Title: Homo sapiens Suppressor of tumorigenicity 14 protein homolog (B2RAF9)

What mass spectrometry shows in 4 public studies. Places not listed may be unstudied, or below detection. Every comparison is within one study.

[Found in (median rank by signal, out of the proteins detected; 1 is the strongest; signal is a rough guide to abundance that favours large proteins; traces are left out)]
• craniopharyngioma: no. 2000 of 5300 (1 study)
• THP-1 cells: no. 3100 of 4800 (1 study)
• AML cells: no. 3600 of 5700 (1 study)

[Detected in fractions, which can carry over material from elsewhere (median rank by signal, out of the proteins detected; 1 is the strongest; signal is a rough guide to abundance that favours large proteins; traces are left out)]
• Man-13 embryonic stem cells, culture medium: no. 380 of 2300 (1 study)

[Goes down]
• E6 medium (no FGF2 or TGFβ, 48 h) vs E8 medium, in conditioned culture medium of human Man-13 embryonic stem cells: 4.7-fold (n=4)